## Akkermansia muciniphila ruvC (Crossover junction endodeoxyribonuclease RuvC) [B2UP63]

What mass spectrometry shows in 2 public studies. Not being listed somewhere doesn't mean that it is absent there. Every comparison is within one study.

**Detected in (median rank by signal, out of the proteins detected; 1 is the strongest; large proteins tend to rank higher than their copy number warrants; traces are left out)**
cultured cells	#680 of 2100 (1 study)

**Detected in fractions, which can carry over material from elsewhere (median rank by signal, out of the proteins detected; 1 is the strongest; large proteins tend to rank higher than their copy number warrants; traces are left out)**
cultured cells, extracellular vesicles	#260 of 1200 (1 study)

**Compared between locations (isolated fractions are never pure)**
extracellular vesicles vs EV-free supernatant, in secreted fractions of Akkermansia muciniphila culture medium: 14× higher (n=3)